CG13601 – Putative OPA3-like protein CG13603, Drosophila melanogaster

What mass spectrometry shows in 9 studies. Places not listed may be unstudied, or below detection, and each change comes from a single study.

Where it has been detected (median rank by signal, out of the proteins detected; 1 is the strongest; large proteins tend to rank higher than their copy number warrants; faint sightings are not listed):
* flight muscle; #1400 of 2200 (1 study)
* head; #2300 of 5300 (3 studies, 1500 to 2600)
* prepupa; #3200 of 6900 (1 study)
* larva; #2800 of 5100 (2 studies, 2200 to 3500)
* testis; #3900 of 5700 (1 study)

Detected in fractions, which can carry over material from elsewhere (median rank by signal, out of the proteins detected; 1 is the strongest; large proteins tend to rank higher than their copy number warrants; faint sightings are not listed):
* Kc167 cells, nucleus; #600 of 3600 (1 study)
* L2-4 cells, final pellet; #920 of 3300 (1 study)

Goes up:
* fat body of third instar Drosophila melanogaster larvae; POLγ exonuclease-deficient mtDNA mutator vs tamas wild-type control: 2.2-fold (n=4)
* whole third instar Drosophila melanogaster larvae; POLγ exonuclease-deficient mtDNA mutator vs tamas wild-type control: 1.7-fold (n=4)